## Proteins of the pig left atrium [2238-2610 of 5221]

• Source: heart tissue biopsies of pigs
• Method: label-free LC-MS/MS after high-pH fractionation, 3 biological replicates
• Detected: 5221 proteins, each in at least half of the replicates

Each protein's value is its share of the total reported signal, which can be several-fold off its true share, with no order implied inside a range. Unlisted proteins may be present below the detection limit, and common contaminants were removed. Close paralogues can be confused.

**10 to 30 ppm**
• ABHD6 (abhydrolase domain containing 6) [ENSSSCP00000012223]
• ABI3BP (ABI family, member 3 (NESH) binding protein) [ENSSSCP00000012740]
• ACAA1 (Uncharacterized protein) [ENSSSCP00000011995]
• ACAD11 (acyl-CoA dehydrogenase family, member 11) [ENSSSCP00000012392]
• ACAT2 (acetyl-CoA acetyltransferase 2) [ENSSSCP00000004375]
• ACSM3 (acyl-CoA synthetase medium-chain family member 3) [ENSSSCP00000008387]
• ACTR10 (Actin-related protein 10) [I3LHK5]
• ADGRE5 (CD97 molecule) [ENSSSCP00000014645]
• AGFG1 (ArfGAP with FG repeats 1) [ENSSSCP00000017211]
• AGT (angiotensinogen (serpin peptidase inhibitor, clade A, member 8)) [ENSSSCP00000010861]
• AHDC1 (AT hook, DNA binding motif, containing 1) [ENSSSCP00000003883]
• AIF1 (Sus scrofa allograft inflammatory factor 1 (AIF1), mRNA.) [ENSSSCP00000001497]
• AKT1S1 (AKT1 substrate 1 (proline-rich)) [ENSSSCP00000003466]
• ALDH1A1 (aldehyde dehydrogenase 1 family, member A1) [ENSSSCP00000026814]
• ALDH1A2 (aldehyde dehydrogenase 1 family, member A2) [ENSSSCP00000024476]
• ANKFY1 (Uncharacterized protein) [ENSSSCP00000018937]
• AP2A2 (adaptor-related protein complex 2, alpha 2 subunit) [ENSSSCP00000013646]
• ARFGAP3 (ADP-ribosylation factor GTPase activating protein 3) [ENSSSCP00000000039]
• ARHGAP35 (Rho GTPase activating protein 35) [ENSSSCP00000003363]
• ARHGEF1 (Rho guanine nucleotide exchange factor (GEF) 1) [ENSSSCP00000003294]
• ARMCX3 (armadillo repeat containing, X-linked 3) [ENSSSCP00000029892]
• ARPC5L (actin related protein 2/3 complex, subunit 5-like) [ENSSSCP00000005995]
• ASPH (Uncharacterized protein) [ENSSSCP00000023952]
• ASS1 (argininosuccinate synthase 1) [ENSSSCP00000006108]
• ATL3 (Uncharacterized protein) [ENSSSCP00000013882]
• ATP1B3 (Uncharacterized protein) [ENSSSCP00000012445]
• ATP6V1F (ATPase, H+ transporting, lysosomal 14kDa, V1 subunit F) [ENSSSCP00000017561]
• ATP6V1H (ATPase, H+ transporting, lysosomal 50/57kDa, V1 subunit H) [ENSSSCP00000006676]
• ATXN2L (ataxin 2-like) [ENSSSCP00000020782]
• BCAP29 (B-cell receptor-associated protein 29) [ENSSSCP00000026674]
• BICD2 (Uncharacterized protein) [ENSSSCP00000008624]
• BIN1 (bridging integrator 1) [ENSSSCP00000016660]
• BRD4 (bromodomain containing 4) [ENSSSCP00000019596]
• C5 (complement component 5) [ENSSSCP00000005908]
• C7H15orf38 (Uncharacterized protein) [ENSSSCP00000002024]
• CARHSP1 (calcium regulated heat stable protein 1, 24kDa) [ENSSSCP00000021876]
• CARM1 (coactivator-associated arginine methyltransferase 1) [ENSSSCP00000014487]
• CASP3 (caspase 3, apoptosis-related cysteine peptidase) [ENSSSCP00000016724]
• CBX1 (chromobox homolog 1) [ENSSSCP00000018577]
• CCDC142 (Uncharacterized protein) [ENSSSCP00000008828]
• CCDC6 (coiled-coil domain containing 6) [ENSSSCP00000010887]
• CCDC88A (coiled-coil domain containing 88A) [ENSSSCP00000008970]
• CCS (Copper chaperone for superoxide dismutase) [ENSSSCP00000027331]
• CDK11B [ENSSSCP00000003635]
• CDK5 (Sus scrofa cyclin-dependent kinase 5 (LOC733700), mRNA.) [ENSSSCP00000019921]
• CHMP5 (charged multivesicular body protein 5) [ENSSSCP00000011728]
• CLASP1 (Uncharacterized protein) [ENSSSCP00000021785]
• CLASP2 (cytoplasmic linker associated protein 2) [ENSSSCP00000011984]
• CNOT1 (CCR4-NOT transcription complex, subunit 1) [ENSSSCP00000003019]
• CNPY3 (Protein canopy homolog 3) [A5GFQ5]
• COL15A1 (Uncharacterized protein) [ENSSSCP00000005774]
• COMMD3 (COMM domain containing 3) [ENSSSCP00000011821]
• COQ4 (Ubiquinone biosynthesis protein COQ4 homolog, mitochondrial) [ENSSSCP00000006049]
• CPPED1 (calcineurin-like phosphoesterase domain containing 1) [ENSSSCP00000022684]
• CRELD1 (cysteine-rich with EGF-like domains 1) [ENSSSCP00000012319]
• CSNK1A1 (Casein kinase I isoform alpha) [ENSSSCP00000015364]
• CSTF2T (cleavage stimulation factor, 3 pre-RNA, subunit 2, 64kDa, tau variant) [ENSSSCP00000011119]
• CTBP2 (C-terminal binding protein 2) [ENSSSCP00000011449]
• CUL3 (Uncharacterized protein) [ENSSSCP00000017198]
• CUX1 (cut-like homeobox 1) [ENSSSCP00000008203]
• CYBRD1 (Sus scrofa cytochrome b reductase 1 (CYBRD1), mRNA.) [ENSSSCP00000027735]
• CYFIP2 (cytoplasmic FMR1 interacting protein 2) [ENSSSCP00000018067]
• DEDD (nitrilase 1) [ENSSSCP00000006784]
• DERA (deoxyribose-phosphate aldolase (putative)) [ENSSSCP00000000629]
• DFNA5 (deafness, autosomal dominant 5) [ENSSSCP00000017706]
• DHFR (Sus scrofa dihydrofolate reductase (DHFR), mRNA.) [ENSSSCP00000015020]
• DIAPH1 (diaphanous-related formin 1) [ENSSSCP00000015309]
• DNAJB11 (DnaJ (Hsp40) homolog, subfamily B, member 11) [ENSSSCP00000012569]
• DNAJC13 (DnaJ (Hsp40) homolog, subfamily C, member 13) [ENSSSCP00000012391]
• DNPH1 (Uncharacterized protein) [ENSSSCP00000001807]
• DRG1 (developmentally regulated GTP binding protein 1) [ENSSSCP00000010699]
• DTNA (dystrobrevin, alpha) [ENSSSCP00000021313]
• DUSP28 (dual specificity phosphatase 28) [ENSSSCP00000017340]
• DYNLL1 (Sus scrofa dynein, light chain, LC8-type 1 (DYNLL1), mRNA.) [ENSSSCP00000010570]
• ECSIT (ECSIT signalling integrator) [ENSSSCP00000014469]
• EEFSEC (Uncharacterized protein) [ENSSSCP00000012382]
• EFHD2 (EF-hand domain family, member D2) [ENSSSCP00000003753]
• EIF2B1 (eukaryotic translation initiation factor 2B, subunit 1 alpha, 26kDa) [ENSSSCP00000010433]
• EIF2B2 (eukaryotic translation initiation factor 2B, subunit 2 beta, 39kDa) [ENSSSCP00000002576]
• EIF2B3 (eukaryotic translation initiation factor 2B, subunit 3 gamma, 58kDa) [ENSSSCP00000025522]
• EIF3K (eukaryotic translation initiation factor 3, subunit K) [ENSSSCP00000003205]
• EMILIN1 (elastin microfibril interfacer 1) [ENSSSCP00000009122]
• ENSSSCG00000000097 (translocase of outer mitochondrial membrane 22 homolog (yeast)) [ENSSSCP00000000101]
• ENSSSCG00000000572 (cytidine monophosphate N-acetylneuraminic acid synthetase) [ENSSSCP00000000601]
• ENSSSCG00000001010 (Werner helicase interacting protein 1) [ENSSSCP00000001080]
• ENSSSCG00000001016 (Uncharacterized protein) [ENSSSCP00000001086]
• ENSSSCG00000002437 [ENSSSCP00000002638]
• ENSSSCG00000002482 (Uncharacterized protein) [ENSSSCP00000002690]
• ENSSSCG00000002484 (Uncharacterized protein) [ENSSSCP00000002692]
• ENSSSCG00000002861 (nudix (nucleoside diphosphate linked moiety X)-type motif 19) [ENSSSCP00000003081]
• ENSSSCG00000002972 (Uncharacterized protein) [ENSSSCP00000003215]
• ENSSSCG00000003808 (Sus scrofa adenylate kinase 3-like 1 (AK3L1), nuclear gene encoding mitochondrial protein, mRNA.) [ENSSSCP00000004119]
• ENSSSCG00000003866 (basic transcription factor 3-like 4) [ENSSSCP00000004180]
• ENSSSCG00000007459 (CSE1 chromosome segregation 1-like (yeast)) [ENSSSCP00000007947]
• ENSSSCG00000007826 (Uncharacterized protein) [ENSSSCP00000008354]
• ENSSSCG00000007944 (Coronin) [ENSSSCP00000008483]
• ENSSSCG00000008941 (MOB kinase activator 1B) [ENSSSCP00000009541]
• ENSSSCG00000008968 (Uncharacterized protein) [ENSSSCP00000009570]
• ENSSSCG00000009859 (tescalcin) [ENSSSCP00000010524]
• ENSSSCG00000009908 (TP53 regulated inhibitor of apoptosis 1) [ENSSSCP00000010574]
• ENSSSCG00000010223 (2-aminoethanethiol (cysteamine) dioxygenase) [ENSSSCP00000010898]
• ENSSSCG00000010389 (chromosome 10 open reading frame 71) [ENSSSCP00000011078]
• ENSSSCG00000010855 (Pyrroline-5-carboxylate reductase) [ENSSSCP00000011573]
• ENSSSCG00000011062 [ENSSSCP00000011798]
• ENSSSCG00000011290 (HIG1 hypoxia inducible domain family, member 1A) [ENSSSCP00000012037]
• ENSSSCG00000011842 (Uncharacterized protein) [ENSSSCP00000012613]
• ENSSSCG00000012146 (CTP synthase 2) [ENSSSCP00000012929]
• ENSSSCG00000013013 [ENSSSCP00000013838]
• ENSSSCG00000013364 (Uncharacterized protein) [ENSSSCP00000014200]
• ENSSSCG00000015262 (Uncharacterized protein) [ENSSSCP00000016185]
• ENSSSCG00000015887 (Integrin beta) [ENSSSCP00000016836]
• ENSSSCG00000015964 (Uncharacterized protein) [ENSSSCP00000016918]
• ENSSSCG00000016795 (Uncharacterized protein) [ENSSSCP00000017791]
• ENSSSCG00000021045 (leucine rich repeat containing 47) [ENSSSCP00000027659]
• ENSSSCG00000021061 [ENSSSCP00000024338]
• ENSSSCG00000021273 (Uncharacterized protein) [ENSSSCP00000026589]
• ENSSSCG00000021390 [ENSSSCP00000025665]
• ENSSSCG00000021854 [ENSSSCP00000022625]
• ENSSSCG00000021972 (ubiquitin-like 4A) [ENSSSCP00000019353]
• ENSSSCG00000022379 (Uncharacterized protein) [ENSSSCP00000027487]
• ENSSSCG00000022389 (tubulin polymerization promoting protein) [ENSSSCP00000021249]
• ENSSSCG00000022408 (Uncharacterized protein) [ENSSSCP00000019435]
• ENSSSCG00000023277 (NADH dehydrogenase (ubiquinone) 1 alpha subcomplex, 1, 7.5kDa) [ENSSSCP00000030368]
• ENSSSCG00000024683 (Uncharacterized protein) [ENSSSCP00000020548]
• ENSSSCG00000025241 (leucine zipper and CTNNBIP1 domain containing) [ENSSSCP00000020248]
• ENSSSCG00000025544 (Uncharacterized protein) [ENSSSCP00000023994]
• ENSSSCG00000025596 (PPARGC1 and ESRR induced regulator, muscle 1) [ENSSSCP00000019231]
• ENSSSCG00000025814 (mitochondrial ribosomal protein L12) [ENSSSCP00000027224]
• ENSSSCG00000026064 (LSM5 homolog, U6 small nuclear RNA associated (S. cerevisiae)) [ENSSSCP00000025145]
• ENSSSCG00000026384 [ENSSSCP00000023318]
• ENSSSCG00000026393 (mitochondrial ribosomal protein S15) [ENSSSCP00000020488]
• ENSSSCG00000026540 (Uncharacterized protein) [ENSSSCP00000019828]
• ENSSSCG00000026701 (phosphatase, orphan 1) [ENSSSCP00000019598]
• ENSSSCG00000026771 (AlkB family member 5, RNA demethylase) [ENSSSCP00000023239]
• ENSSSCG00000027374 (chromosome 1 open reading frame 50) [ENSSSCP00000025027]
• ENSSSCG00000027931 (NudC domain containing 2) [ENSSSCP00000024753]
• ENSSSCG00000027974 (mitochondrial ribosomal protein L50) [ENSSSCP00000020688]
• ENSSSCG00000028058 (coiled-coil domain containing 69) [ENSSSCP00000023867]
• ENSSSCG00000028164 (Uncharacterized protein) [ENSSSCP00000021703]
• ENSSSCG00000028320 (Uncharacterized protein) [ENSSSCP00000020407]
• ENSSSCG00000028391 (protein phosphatase 1, regulatory subunit 13 like) [ENSSSCP00000020159]
• ENSSSCG00000029045 (N-ethylmaleimide-sensitive factor attachment protein, gamma) [ENSSSCP00000027598]
• ENSSSCG00000029120 (Uncharacterized protein) [ENSSSCP00000025651]
• ENSSSCG00000029322 [ENSSSCP00000026515]
• ENSSSCG00000029399 [ENSSSCP00000022552]
• ENSSSCG00000029450 (Histone deacetylase) [ENSSSCP00000023024]
• ENSSSCG00000030110 (Uncharacterized protein) [ENSSSCP00000025778]
• ENSSSCG00000030512 [ENSSSCP00000023600]
• ENSSSCG00000030525 (Uncharacterized protein) [ENSSSCP00000025537]
• ENSSSCG00000030568 (striatin, calmodulin binding protein 3) [ENSSSCP00000020727]
• ENSSSCG00000030661 (Uncharacterized protein) [ENSSSCP00000027527]
• ENSSSCP00000028394 (septin 6)
• ENSSSCP00000028931 (septin 5)
• EPHX2 (epoxide hydrolase 2, cytoplasmic) [ENSSSCP00000010323]
• ESAM (Uncharacterized protein) [ENSSSCP00000016122]
• FABP3 (Uncharacterized protein) [ENSSSCP00000003848]
• FAF1 (Uncharacterized protein) [ENSSSCP00000028794]
• FAF2 (Fas associated factor family member 2) [ENSSSCP00000014948]
• FARP1 (Uncharacterized protein) [ENSSSCP00000022448]
• FAU (Sus scrofa Finkel-Biskis-Reilly murine sarcoma virus (FBR-MuSV) ubiquitously expressed (FAU), mRNA.) [ENSSSCP00000013827]
• FBXO40 (F-box protein 40) [ENSSSCP00000012660]
• FGL2 (Sus scrofa fibrinogen-like 2 (FGL2), mRNA.) [ENSSSCP00000016340]
• FKBP15 (Peptidyl-prolyl cis-trans isomerase) [ENSSSCP00000005873]
• FKBP9 (FK506 binding protein 9, 63 kDa) [ENSSSCP00000026826]
• FTH1 (Sus scrofa ferritin, heavy polypeptide 1 (FTH1), mRNA.) [ENSSSCP00000026601]
• FUCA2 (fucosidase, alpha-L- 2, plasma) [ENSSSCP00000004465]
• GAPVD1 (GTPase activating protein and VPS9 domains 1) [ENSSSCP00000006001]
• GATB (Uncharacterized protein) [ENSSSCP00000009619]
• GBP4 (Uncharacterized protein) [ENSSSCP00000007378]
• GFPT1 (Sus scrofa glutamine--fructose-6-phosphate transaminase 1 (GFPT1), mRNA.) [ENSSSCP00000008902]
• GLB1 [ENSSSCP00000023183]
• GLS (glutaminase) [ENSSSCP00000017009]
• GMDS (GDP-mannose 4,6-dehydratase) [ENSSSCP00000001062]
• GPCPD1 (glycerophosphocholine phosphodiesterase GDE1 homolog (S. cerevisiae)) [ENSSSCP00000027458]
• GSTM3 (glutathione S-transferase mu 3 (brain)) [ENSSSCP00000007276]
• GTPBP1 (GTP binding protein 1) [ENSSSCP00000023300]
• GUK1 [ENSSSCP00000014875]
• GULP1 [ENSSSCP00000016988]
• HAPLN3 (hyaluronan and proteoglycan link protein 3) [ENSSSCP00000024189]
• HBXIP (Uncharacterized protein) [ENSSSCP00000007259]
• HCCS (holocytochrome c synthase) [ENSSSCP00000012890]
• HEBP1 (Heme-binding protein 1) [ENSSSCP00000000651]
• HSD17B14 (hydroxysteroid (17-beta) dehydrogenase 14) [ENSSSCP00000003396]
• HSPH1 (Sus scrofa heat shock 105kDa/110kDa protein 1 (HSPH1), mRNA.) [ENSSSCP00000009963]
• IKBIP (IKBKB interacting protein) [ENSSSCP00000021288]
• IKBKAP (inhibitor of kappa light polypeptide gene enhancer in B-cells, kinase complex-associated protein) [ENSSSCP00000005836]
• ILKAP (Uncharacterized protein) [ENSSSCP00000017313]
• INPP4B (inositol polyphosphate-4-phosphatase, type II, 105kDa) [ENSSSCP00000009656]
• IPO7 (importin 7) [ENSSSCP00000022155]
• ISG15 (ISG15 ubiquitin-like modifier) [ENSSSCP00000027638]
• ITGB1BP2 (integrin beta 1 binding protein (melusin) 2) [ENSSSCP00000023164]
• ITGB2 (Sus scrofa integrin, beta 2 (complement component 3 receptor 3 and 4 subunit) (ITGB2), mRNA.) [ENSSSCP00000028146]
• JPH3 (junctophilin 3) [ENSSSCP00000002865]
• KIF13B (kinesin family member 13B) [ENSSSCP00000010342]
• KPNA6 (Importin subunit alpha) [ENSSSCP00000026146]
• LACTB2 (lactamase, beta 2) [ENSSSCP00000006602]
• LAMTOR2 (late endosomal/lysosomal adaptor, MAPK and MTOR activator 2) [ENSSSCP00000006926]
• LANCL2 (LanC lantibiotic synthetase component C-like 2 (bacterial)) [ENSSSCP00000024018]
• LHPP (phospholysine phosphohistidine inorganic pyrophosphate phosphatase) [ENSSSCP00000011445]
• LMCD1 (Sus scrofa LIM and cysteine-rich domains 1 (LMCD1), mRNA.) [ENSSSCP00000012297]
• LOC733663 (myozenin 2) [ENSSSCP00000009719]
• LRP1 (Uncharacterized protein) [ENSSSCP00000000451]
• LRRC57 (leucine rich repeat containing 57) [ENSSSCP00000005093]
• LSM14A (Uncharacterized protein) [ENSSSCP00000003089]
• LSM3 [ENSSSCP00000012365]
• LYPLA2 (lysophospholipase II) [ENSSSCP00000023589]
• LYPLAL1 (lysophospholipase-like 1) [ENSSSCP00000011531]
• LYZ (lysozyme) [ENSSSCP00000000522]
• MAGED2 [ENSSSCP00000031007]
• MAP2K4 (mitogen-activated protein kinase kinase 4) [ENSSSCP00000019092]
• MAPK9 (mitogen-activated protein kinase 9) [ENSSSCP00000014895]
• MAPRE3 (microtubule-associated protein, RP/EB family, member 3) [ENSSSCP00000026286]
• METAP1 (methionyl aminopeptidase 1) [ENSSSCP00000009796]
• MFAP2 (microfibrillar-associated protein 2) [ENSSSCP00000003777]
• MFGE8 (Sus scrofa milk fat globule-EGF factor 8 protein (MFGE8), mRNA.) [ENSSSCP00000002007]
• MGMT (O-6-methylguanine-DNA methyltransferase) [ENSSSCP00000011466]
• MGST3 (Sus scrofa microsomal glutathione S-transferase 3 (MGST3), mRNA.) [ENSSSCP00000006744]
• MOBKL3 [ENSSSCP00000017035]
• MOGS (Uncharacterized protein) [ENSSSCP00000008829]
• MPP1 (membrane protein, palmitoylated 1, 55kDa) [ENSSSCP00000013632]
• MRPL10 (mitochondrial ribosomal protein L10) [ENSSSCP00000018567]
• MRPL3 (mitochondrial ribosomal protein L3) [ENSSSCP00000011927]
• MRPL4 (mitochondrial ribosomal protein L4) [ENSSSCP00000014519]
• MRPL40 (mitochondrial ribosomal protein L40) [ENSSSCP00000021983]
• MRPL47 (mitochondrial ribosomal protein L47) [ENSSSCP00000012533]
• MRPL49 (mitochondrial ribosomal protein L49) [ENSSSCP00000013826]
• MRPL9 (mitochondrial ribosomal protein L9) [ENSSSCP00000026577]
• MRPS11 (mitochondrial ribosomal protein S11) [ENSSSCP00000005485]
• MRPS2 (mitochondrial ribosomal protein S2) [ENSSSCP00000006173]
• MRPS9 [ENSSSCP00000027607]
• MTCH1 (mitochondrial carrier 1) [ENSSSCP00000001706]
• MTFP1 (mitochondrial fission process 1) [ENSSSCP00000010678]
• MYO18B (myosin XVIIIB) [ENSSSCP00000010627]
• MYO5A (Uncharacterized protein) [ENSSSCP00000004979]
• NCLN (nicalin) [ENSSSCP00000014322]
• NDUFAF5 (NADH dehydrogenase (ubiquinone) complex I, assembly factor 5) [ENSSSCP00000007538]
• NDUFB2 (NADH dehydrogenase (ubiquinone) 1 beta subcomplex, 2, 8kDa) [ENSSSCP00000017477]
• NFIB (nuclear factor I/B) [ENSSSCP00000005579]
• NOP56 (Sus scrofa NOP56 ribonucleoprotein homolog (yeast) (NOP56), mRNA.) [ENSSSCP00000021283]
• NPTN (neuroplastin) [ENSSSCP00000027071]
• NT5C2 (5-nucleotidase, cytosolic II) [ENSSSCP00000011286]
• NUB1 (negative regulator of ubiquitin-like proteins 1) [ENSSSCP00000017418]
• NUDCD3 (NudC domain containing 3) [ENSSSCP00000017737]
• NUP54 (Uncharacterized protein) [ENSSSCP00000009581]
• NUP62 (nucleoporin 62kDa) [ENSSSCP00000003472]
• NUP93 (nucleoporin 93kDa) [ENSSSCP00000021365]
• OSGEP (O-sialoglycoprotein endopeptidase) [ENSSSCP00000002337]
• OSTF1 (Sus scrofa osteoclast stimulating factor 1 (OSTF1), mRNA.) [ENSSSCP00000005664]
• PADI2 (Uncharacterized protein) [ENSSSCP00000025618]
• PAK1 (p21 protein (Cdc42/Rac)-activated kinase 1) [ENSSSCP00000015799]
• PARS2 (prolyl-tRNA synthetase 2, mitochondrial (putative)) [ENSSSCP00000004159]
• PC (pyruvate carboxylase) [ENSSSCP00000013743]
• PCDH7 (protocadherin 7) [ENSSSCP00000009343]
• PDCD10 (programmed cell death 10) [ENSSSCP00000012510]
• PDE12 (phosphodiesterase 12) [ENSSSCP00000012217]
• PDK3 (Uncharacterized protein) [ENSSSCP00000012967]
• PDS5A (PDS5, regulator of cohesion maintenance, homolog A (S. cerevisiae)) [ENSSSCP00000027694]
• PFDN4 (Sus scrofa prefoldin subunit 4 (PFDN4), mRNA.) [ENSSSCP00000007978]
• PIGY (PIGY upstream reading frame) [ENSSSCP00000009819]
• PIP4K2A (phosphatidylinositol-5-phosphate 4-kinase, type II, alpha) [ENSSSCP00000011817]
• PIP4K2B (phosphatidylinositol-5-phosphate 4-kinase, type II, beta) [ENSSSCP00000022919]
• PITPNM2 (phosphatidylinositol transfer protein, membrane-associated 2) [ENSSSCP00000010443]
• PKN2 (protein kinase N2) [ENSSSCP00000007385]
• PLA2G7 (Sus scrofa phospholipase A2, group VII (platelet-activating factor acetylhydrolase, plasma) (PLA2G7), mRNA.) [ENSSSCP00000001880]
• PLCL1 (phospholipase C-like 1) [ENSSSCP00000017039]
• PLOD3 (procollagen-lysine, 2-oxoglutarate 5-dioxygenase 3) [ENSSSCP00000020951]
• PML (promyelocytic leukemia) [ENSSSCP00000002091]
• PODXL (podocalyxin-like) [ENSSSCP00000020344]
• POLR1A (polymerase (RNA) I polypeptide A, 194kDa) [ENSSSCP00000008782]
• PPIP5K2 [ENSSSCP00000023295]
• PPL (periplakin) [ENSSSCP00000008464]
• PPP1R12C (protein phosphatase 1, regulatory subunit 12C) [ENSSSCP00000022450]
• PPP1R14C (protein phosphatase 1, regulatory (inhibitor) subunit 14C) [ENSSSCP00000004424]
• PPP3CB (protein phosphatase 3, catalytic subunit, beta isozyme) [ENSSSCP00000029235]
• PPP6R3 (protein phosphatase 6, regulatory subunit 3) [ENSSSCP00000013699]
• PRAF2 (Sus scrofa PRA1 domain family, member 2 (PRAF2), mRNA.) [ENSSSCP00000013078]
• PRCP (prolylcarboxypeptidase (angiotensinase C)) [ENSSSCP00000015820]
• PREB (prolactin regulatory element binding) [ENSSSCP00000009118]
• PRKAB1 (Sus scrofa protein kinase, AMP-activated, beta 1 non-catalytic subunit (PRKAB1), mRNA.) [ENSSSCP00000010503]
• PRKAG1 (Sus scrofa protein kinase, AMP-activated, gamma 1 non-catalytic subunit (PRKAG1), mRNA.) [ENSSSCP00000000193]
• PROCR (protein C receptor, endothelial) [ENSSSCP00000026282]
• PRPF31 (pre-mRNA processing factor 31) [ENSSSCP00000003539]
• PRPF4B (pre-mRNA processing factor 4B) [ENSSSCP00000001072]
• PRPF6 (pre-mRNA processing factor 6) [ENSSSCP00000020060]
• PRPSAP1 (phosphoribosyl pyrophosphate synthetase-associated protein 1) [ENSSSCP00000018208]
• PSTPIP2 (proline-serine-threonine phosphatase interacting protein 2) [ENSSSCP00000004851]
• PTGS1 (prostaglandin-endoperoxide synthase 1 (prostaglandin G/H synthase and cyclooxygenase)) [ENSSSCP00000005929]
• PTP4A2 (protein tyrosine phosphatase type IVA, member 2) [ENSSSCP00000003909]
• PTPRC (protein tyrosine phosphatase, receptor type, C) [ENSSSCP00000029209]
• PTS (6-pyruvoyltetrahydropterin synthase) [ENSSSCP00000015965]
• RAB5A (RAB5A, member RAS oncogene family) [ENSSSCP00000026606]
• RABGGTA (Geranylgeranyl transferase type-2 subunit alpha) [A5A779]
• RAE1 (Sus scrofa RAE1 RNA export 1 homolog (S. pombe) (RAE1), mRNA.) [ENSSSCP00000007996]
• RAF1 (Uncharacterized protein) [ENSSSCP00000021146]
• RAP1GDS1 (RAP1, GTP-GDP dissociation stimulator 1) [ENSSSCP00000026369]
• RBBP9 (retinoblastoma binding protein 9) [ENSSSCP00000024117]
• RBFOX2 (RNA binding protein, fox-1 homolog (C. elegans) 2) [ENSSSCP00000000158]
• RELA (Sus scrofa v-rel reticuloendotheliosis viral oncogene homolog A (avian) (RELA), mRNA.) [ENSSSCP00000013805]
• RGN (Sus scrofa regucalcin (senescence marker protein-30) (RGN), mRNA.) [ENSSSCP00000023581]
• RHOT1 (ras homolog family member T1) [ENSSSCP00000018790]
• RILPL1 (Rab interacting lysosomal protein-like 1) [ENSSSCP00000010436]
• RNF213 (ring finger protein 213) [ENSSSCP00000018165]
• RPA1 [ENSSSCP00000023457]
• RPL26L1 (ribosomal protein L26-like 1) [ENSSSCP00000017999]
• RPRD2 (regulation of nuclear pre-mRNA domain containing 2) [ENSSSCP00000023087]
• RPS6KA3 (ribosomal protein S6 kinase, 90kDa, polypeptide 3) [ENSSSCP00000030288]
• RRM1 [ENSSSCP00000015710]
• RSL1D1 (ribosomal L1 domain containing 1) [ENSSSCP00000023066]
• RUVBL1 (Uncharacterized protein) [ENSSSCP00000012383]
• S100A16 (Sus scrofa S100 calcium binding protein A16 (S100A16), transcript variant 1, mRNA.) [ENSSSCP00000007015]
• SCAMP3 (secretory carrier membrane protein 3) [ENSSSCP00000006947]
• SCO1 (SCO1 cytochrome c oxidase assembly protein) [ENSSSCP00000019083]
• SDCBP (syndecan binding protein (syntenin)) [ENSSSCP00000006648]
• SDF2 (stromal cell-derived factor 2) [ENSSSCP00000018831]
• SDHC (Succinate dehydrogenase cytochrome b560 subunit, mitochondrial) [ENSSSCP00000027481]
• SEC61B (Sec61 beta subunit) [ENSSSCP00000005777]
• SEC62 (SEC62 homolog (S. cerevisiae)) [ENSSSCP00000025606]
• SETD3 (SET domain containing 3) [ENSSSCP00000002715]
• SIRT1 (sirtuin 1) [ENSSSCP00000010911]
• SKIV2L2 (superkiller viralicidic activity 2-like 2 (S. cerevisiae)) [ENSSSCP00000017920]
• SLC20A2 (solute carrier family 20 (phosphate transporter), member 2) [ENSSSCP00000007489]
• SMAP1 (small ArfGAP 1) [ENSSSCP00000004618]
• SMARCA2 (SWI/SNF related, matrix associated, actin dependent regulator of chromatin, subfamily a, member 2) [ENSSSCP00000005624]
• SMTNL2 (smoothelin-like 2) [ENSSSCP00000018945]
• SNAP29 (synaptosomal-associated protein, 29kDa) [ENSSSCP00000010767]
• SNF8 (SNF8, ESCRT-II complex subunit) [ENSSSCP00000019779]
• SNRNP40 (small nuclear ribonucleoprotein 40kDa (U5)) [ENSSSCP00000003900]
• SNX27 (sorting nexin family member 27) [ENSSSCP00000007058]
• SPARC (SPARC precursor) [ENSSSCP00000018098]
• SPARCL1 (Sus scrofa SPARC-like 1 (hevin) (SPARCL1), mRNA.) [ENSSSCP00000009835]
• SRC (SRC proto-oncogene, non-receptor tyrosine kinase) [ENSSSCP00000029882]
• SRPRA (Signal recognition particle receptor subunit alpha) [ENSSSCP00000016148]
• SSR4 (signal sequence receptor, delta) [ENSSSCP00000028263]
• STAM (Uncharacterized protein) [ENSSSCP00000011771]
• STRN4 (striatin, calmodulin binding protein 4) [ENSSSCP00000003360]
• STT3A (STT3A, subunit of the oligosaccharyltransferase complex (catalytic)) [ENSSSCP00000016135]
• STT3B (STT3B, subunit of the oligosaccharyltransferase complex (catalytic)) [ENSSSCP00000011978]
• STXBP1 (syntaxin binding protein 1) [ENSSSCP00000006018]
• SUN1 (Uncharacterized protein) [ENSSSCP00000008057]
• SYAP1 (synapse associated protein 1) [ENSSSCP00000012931]
• TANGO2 (transport and golgi organization 2 homolog (Drosophila)) [ENSSSCP00000010807]
• TATDN1 (TatD DNase domain containing 1) [ENSSSCP00000024714]
• TBCB (Sus scrofa tubulin folding cofactor B (TBCB), mRNA.) [ENSSSCP00000003151]
• TBCC (Uncharacterized protein) [ENSSSCP00000001780]
• TBCD (tubulin folding cofactor D) [ENSSSCP00000018153]
• TBL1XR1 (transducin (beta)-like 1 X-linked receptor 1) [ENSSSCP00000012530]
• TCOF1 (Treacher Collins-Franceschetti syndrome 1) [ENSSSCP00000015382]
• TENM2 (teneurin transmembrane protein 2) [ENSSSCP00000018030]
• THBS1 (Sus scrofa thrombospondin 1 (THBS1), mRNA.) [ENSSSCP00000005158]
• TIAL1 [ENSSSCP00000011384]
• TMED4 (transmembrane emp24 protein transport domain containing 4) [ENSSSCP00000017734]
• TMEM143 (transmembrane protein 143) [ENSSSCP00000027765]
• TMEM177 (transmembrane protein 177) [ENSSSCP00000016682]
• TMX2 [ENSSSCP00000014006]
• TOR1A (Sus scrofa torsin family 1, member A (torsin A) (TOR1A), mRNA.) [ENSSSCP00000025520]
• TP53RK (TP53 regulating kinase) [ENSSSCP00000007940]
• TPD52 (tumor protein D52) [ENSSSCP00000006567]
• TPRKB (Sus scrofa TP53RK binding protein (TPRKB), mRNA.) [ENSSSCP00000008857]
• TRAPPC6B (trafficking protein particle complex 6B) [ENSSSCP00000005363]
• TRMT2A (tRNA methyltransferase 2 homolog A (S. cerevisiae)) [ENSSSCP00000010809]
• TXNDC9 (thioredoxin domain containing 9) [ENSSSCP00000008734]
• U2AF1 (Splicing factor U2AF 35 kDa subunit) [ENSSSCP00000003119]
• UBA5 (ubiquitin-like modifier activating enzyme 5) [ENSSSCP00000012394]
• UBXN6 (UBX domain protein 6) [ENSSSCP00000014359]
• UCHL5 (Sus scrofa ubiquitin carboxyl-terminal hydrolase L5 (UCHL5), mRNA.) [ENSSSCP00000011515]
• UPRT (uracil phosphoribosyltransferase (FUR1) homolog (S. cerevisiae)) [ENSSSCP00000013221]
• UROD (uroporphyrinogen decarboxylase) [ENSSSCP00000004237]
• USP47 (Uncharacterized protein) [ENSSSCP00000014247]
• VSNL1 [ENSSSCP00000009184]
• WARS2 (Uncharacterized protein) [ENSSSCP00000021319]
• WASF2 (WAS protein family, member 2) [ENSSSCP00000003880]
• WASL (Wiskott-Aldrich syndrome-like) [ENSSSCP00000017588]
• YME1L1 (YME1-like 1 ATPase) [ENSSSCP00000011802]